Protein content of PMA-differentiated human THP-1 macrophages [1-317 of 951]

THP-1 is a human monocytic leukaemia cell line that becomes adherent, macrophage-like cells after treatment with phorbol myristate acetate (PMA), a protein kinase C activator. These macrophages were rested in fresh medium and then kept for another 24 hours without fungus, as the uninfected control in a study of infection by the fungus Paracoccidioides brasiliensis, the cause of paracoccidioidomycosis. Whole-cell lysates were measured by label-free data-independent mass spectrometry, with amounts estimated from the most intense peptides of each protein.

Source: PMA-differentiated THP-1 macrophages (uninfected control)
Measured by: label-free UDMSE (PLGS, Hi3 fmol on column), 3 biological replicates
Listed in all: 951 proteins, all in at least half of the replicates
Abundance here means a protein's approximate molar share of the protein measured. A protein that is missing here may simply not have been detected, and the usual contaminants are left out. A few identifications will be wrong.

rank	gene name	amount (%)	detected in
1	ALDOA	1.7	3/3
2	PKM	1.6	3/3
3	CALR	1.3	3/3
4	ENO1	1.2	3/3
5	ACTG1	1.1	3/3
6	HSPA5	1	3/3
7	RPS27A	0.95	3/3
8	LDHB	0.93	3/3
9	PGD	0.84	3/3
10	CAP1	0.8	3/3
11	HSPA8	0.78	3/3
12	PFN1	0.76	3/3
13	CSTB	0.73	3/3
14	MSN	0.71	3/3
15	PPIA	0.71	3/3
16	YWHAZ	0.69	3/3
17	LGALS1	0.69	3/3
18	TMSB4X	0.67	3/3
19	TXN	0.67	3/3
20	GSTP1	0.66	3/3
21	ANXA2	0.66	3/3
22	MDH1	0.65	3/3
23	TPM4	0.65	3/3
24	PGK1	0.62	3/3
25	CLIC1	0.61	3/3
26	PDIA3	0.58	3/3
27	MDH2	0.58	3/3
28	GAPDH	0.57	2/3
29	CTSD	0.57	3/3
30	PRDX6	0.56	3/3
31	NPM1	0.52	3/3
32	TPM3	0.51	3/3
33	MYL6	0.51	3/3
34	CALM2	0.5	3/3
35	EEF2	0.5	3/3
36	TKT	0.5	3/3
37	H4C1	0.49	2/3
38	ATP5F1A	0.49	3/3
39	HSPE1	0.49	3/3
40	FSCN1	0.46	3/3
41	LDHA	0.44	3/3
42	S100A11	0.44	2/3
43	NPC2	0.44	3/3
44	CFL1	0.42	2/3
45	TPI1	0.41	3/3
46	GDI2	0.4	3/3
47	RPS28	0.39	3/3
48	P4HB	0.39	2/3
49	ACTR3	0.39	3/3
50	WDR1	0.38	3/3
51	ANXA5	0.38	3/3
52	YBX1	0.37	3/3
53	H3-7	0.37	2/3
54	DPYSL2	0.37	3/3
55	ALDOC	0.37	3/3
56	H2BC4	0.36	3/3
57	PPIB	0.36	3/3
58	HDGF	0.36	3/3
59	HSPA9	0.35	3/3
60	LASP1	0.35	3/3
61	PSAP	0.35	3/3
62	ARPC1B	0.34	3/3
63	SLTM	0.34	3/3
64	FABP4	0.34	3/3
65	ACTR2	0.33	3/3
66	CA2	0.33	2/3
67	TALDO1	0.33	2/3
68	PARK7	0.32	3/3
69	GLUD1	0.32	3/3
70	PGAM1	0.32	2/3
71	LMNA	0.31	3/3
72	AHNAK	0.31	3/3
73	STIP1	0.31	3/3
74	ATP5F1B	0.31	2/3
75	VCP	0.31	3/3
76	SPG11	0.31	2/3
77	SET	0.3	3/3
78	ACADM	0.29	3/3
79	TAGLN2	0.29	2/3
80	COTL1	0.29	3/3
81	GLO1	0.28	2/3
82	YWHAB	0.27	3/3
83	H2BC11	0.27	2/3
84	FABP5	0.27	2/3
85	PRDX3	0.27	2/3
86	YWHAG	0.27	3/3
87	CS	0.26	3/3
88	HSPA4	0.26	3/3
89	KIF1B	0.26	2/3
90	ERP29	0.26	3/3
91	SH3BGRL3	0.26	2/3
92	NCL	0.26	3/3
93	ARPC3	0.25	3/3
94	ANXA6	0.25	3/3
95	RPSA	0.25	2/3
96	ANXA4	0.25	3/3
97	ZYX	0.25	2/3
98	RPLP2	0.24	2/3
99	POTEI	0.24	2/3
100	DBI	0.24	2/3
101	GSN	0.24	2/3
102	ARPC4	0.24	2/3
103	PRDX1	0.24	2/3
104	ACTN4	0.23	3/3
105	PNP	0.23	2/3
106	HSPB1	0.23	2/3
107	HNRNPC	0.23	3/3
108	HCLS1	0.22	3/3
109	HNRNPA2B1	0.22	2/3
110	HNRNPA3	0.22	2/3
111	H2AZ2	0.22	3/3
112	PKLR	0.22	2/3
113	ANXA1	0.22	3/3
114	SYNM	0.22	3/3
115	HNRNPA1	0.21	3/3
116	RPL4	0.21	3/3
117	RACK1	0.21	2/3
118	GANAB	0.21	3/3
119	ARPC2	0.2	3/3
120	FH	0.2	3/3
121	PRKCSH	0.2	3/3
122	GSTO1	0.19	2/3
123	TXNL1	0.19	3/3
124	EEF1D	0.19	3/3
125	CAT	0.18	2/3
126	PSMA5	0.18	3/3
127	KIAA1671	0.18	3/3
128	HSPH1	0.17	3/3
129	RANBP1	0.17	3/3
130	MYL12A	0.17	3/3
131	YWHAE	0.17	3/3
132	CORO1A	0.17	2/3
133	SYNCRIP	0.17	3/3
134	TUFM	0.16	3/3
135	PSMA7	0.16	3/3
136	TUBA1B	0.16	2/3
137	SOD1	0.16	2/3
138	ACO2	0.16	3/3
139	DPP7	0.15	3/3
140	ALDH9A1	0.15	3/3
141	ANPEP	0.15	3/3
142	PDIA4	0.15	2/3
143	DLST	0.15	3/3
144	GPX1	0.15	2/3
145	ETFB	0.15	3/3
146	POTEE	0.15	3/3
147	IGF2R	0.15	2/3
148	HNRNPD	0.15	2/3
149	SH3BGRL	0.15	2/3
150	A0A1B0GVF1	0.14	2/3
151	VIM	0.14	3/3
152	CLIC4	0.14	3/3
153	ZSCAN5A	0.14	2/3
154	ZSCAN5C	0.14	2/3
155	PA2G4	0.14	3/3
156	HNRNPAB	0.14	2/3
157	CTSB	0.14	3/3
158	RPL30	0.14	2/3
159	PEBP1	0.14	2/3
160	HECTD1	0.13	3/3
161	RAD50	0.12	2/3
162	MANF	0.12	2/3
163	HSPD1	0.12	3/3
164	NARS1	0.12	3/3
165	LAP3	0.12	3/3
166	AHCY	0.12	2/3
167	DYNLL1	0.12	3/3
168	IDH2	0.12	2/3
169	ARPC5	0.12	2/3
170	GSR	0.12	2/3
171	ANP32A	0.11	2/3
172	YWHAQ	0.11	3/3
173	ACTN1	0.11	3/3
174	ST13P4	0.11	2/3
175	HINT1	0.11	2/3
176	PYGB	0.11	3/3
177	EZR	0.11	3/3
178	HNRNPR	0.11	3/3
179	NAP1L1	0.11	3/3
180	DNAH10	0.11	2/3
181	RPL18	0.11	2/3
182	TPT1	0.11	2/3
183	TUBB2A	0.11	2/3
184	RPL7	0.11	2/3
185	SPEG	0.11	3/3
186	MAN2B1	0.1	2/3
187	NQO1	0.1	3/3
188	ROBO1	0.1	2/3
189	PRDX4	0.1	2/3
190	LTA4H	0.1	3/3
191	HNRNPA1L2	0.1	2/3
192	ATIC	0.1	3/3
193	ACAA2	0.1	3/3
194	RPL27	0.1	2/3
195	SRSF1	0.098	2/3
196	YBX3	0.098	2/3
197	UTRN	0.097	3/3
198	GRHPR	0.095	3/3
199	SMCHD1	0.095	2/3
200	KHSRP	0.094	3/3
201	NAV2	0.093	3/3
202	PYCARD	0.093	3/3
203	ETHE1	0.092	3/3
204	HNRNPH1	0.092	2/3
205	PSMB1	0.091	2/3
206	PRRC2C	0.089	3/3
207	PRMT1	0.088	3/3
208	PRDX2	0.088	2/3
209	CTSS	0.086	2/3
210	CEP290	0.086	3/3
211	SRSF2	0.083	3/3
212	C1QBP	0.083	2/3
213	RPLP1	0.081	2/3
214	ADH5	0.081	2/3
215	PSMB8	0.081	2/3
216	SETSIP	0.081	3/3
217	CSRP1	0.08	2/3
218	HERC2	0.08	3/3
219	MTHFD1	0.08	3/3
220	DBNL	0.08	3/3
221	PTMA	0.079	3/3
222	MESD	0.078	3/3
223	PSMA6	0.078	2/3
224	SUB1	0.078	2/3
225	GDI1	0.078	3/3
226	PREP	0.078	3/3
227	SHTN1	0.078	2/3
228	EIF4H	0.078	3/3
229	RAB4A	0.077	3/3
230	EEF1B2	0.077	2/3
231	STARD9	0.077	3/3
232	ANK3	0.077	3/3
233	ABR	0.076	2/3
234	RPGRIP1	0.076	3/3
235	NASP	0.075	3/3
236	DDT	0.075	2/3
237	B2M	0.074	2/3
238	TUT4	0.074	3/3
239	LRRC7	0.073	2/3
240	EXPH5	0.073	2/3
241	SHMT2	0.073	2/3
242	TAOK3	0.072	3/3
243	TUBB4A	0.072	2/3
244	PFKP	0.071	2/3
245	AKR1A1	0.071	3/3
246	CHI3L1	0.071	2/3
247	TRIOBP	0.07	3/3
248	GNS	0.069	2/3
249	RPL15	0.069	2/3
250	CACNA1A	0.069	2/3
251	NACA	0.069	2/3
252	PRR14L	0.068	3/3
253	CYCS	0.068	2/3
254	RPL6	0.067	2/3
255	ERP44	0.067	2/3
256	AKR1B1	0.067	2/3
257	HPCAL1	0.066	2/3
258	RCN1	0.066	2/3
259	LRRFIP1	0.065	3/3
260	CAST	0.065	3/3
261	ETFA	0.064	2/3
262	VPS35	0.064	3/3
263	CAPZA1	0.064	2/3
264	PSMA3	0.064	2/3
265	RNASET2	0.064	2/3
266	SMARCA2	0.064	2/3
267	LCP1	0.063	2/3
268	CDV3	0.062	2/3
269	PLEK	0.062	2/3
270	LMNB1	0.061	2/3
271	CALU	0.061	2/3
272	SCP2	0.061	2/3
273	PCNA	0.061	3/3
274	PPRC1	0.06	2/3
275	MYH9	0.058	3/3
276	LRP1	0.058	2/3
277	USP34	0.058	3/3
278	PIK3CB	0.058	2/3
279	RPL19	0.057	2/3
280	RNPEP	0.056	2/3
281	PPP2CA	0.056	2/3
282	SARS1	0.055	2/3
283	PTGES3	0.055	2/3
284	VPS29	0.055	2/3
285	HDLBP	0.054	3/3
286	GARS1	0.054	2/3
287	DPYSL3	0.054	3/3
288	PFDN4	0.054	3/3
289	ECHS1	0.054	2/3
290	HNRNPF	0.054	2/3
291	SORBS3	0.053	2/3
292	KMT2A	0.053	2/3
293	RYR1	0.053	3/3
294	VPS13D	0.052	3/3
295	PANX2	0.052	2/3
296	CORO1B	0.052	2/3
297	CORO1C	0.052	3/3
298	RGCC	0.051	3/3
299	PSMD1	0.051	2/3
300	SRSF7	0.051	2/3
301	CES1	0.051	2/3
302	DYNC1H1	0.051	3/3
303	TNS1	0.05	2/3
304	BANF1	0.049	3/3
305	MAD1L1	0.049	3/3
306	AUTS2	0.049	3/3
307	MVP	0.048	2/3
308	DLD	0.048	2/3
309	UNC13B	0.048	2/3
310	ESD	0.048	2/3
311	YWHAH	0.048	3/3
312	YAP1	0.048	3/3
313	CNPY3	0.048	2/3
314	RPL35	0.047	2/3
315	MAP4	0.047	3/3
316	ITGB2	0.046	3/3
317	MAP2	0.046	3/3

Values are each protein's share of the total measured molar amount, not absolute amounts. Glycolytic enzymes lead the list, including aldolase A, pyruvate kinase, alpha-enolase, phosphoglycerate kinase, GAPDH and triosephosphate isomerase. These sit alongside ER chaperones (calreticulin, BiP, PDIA3) and actin-binding proteins such as profilin, cofilin, moesin and fascin. Lysosomal cathepsin D and NPC2 rank high, fitting a phagocytic cell.